arsC Arsenate reductase in Bacillus subtilis

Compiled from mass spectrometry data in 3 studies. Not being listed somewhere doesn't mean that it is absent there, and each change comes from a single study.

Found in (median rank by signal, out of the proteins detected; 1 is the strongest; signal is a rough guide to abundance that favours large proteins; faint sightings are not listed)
• spores and germinating cells  #440 of 1500 (1 study)
• spores  #580 of 1300 (1 study)

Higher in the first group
• cytosolic proteins of Bacillus subtilis 168 trp+ grown in Belitsky minimal medium; 1 mM diamide for 1 h vs untreated control: quantified only in diamide (n=3)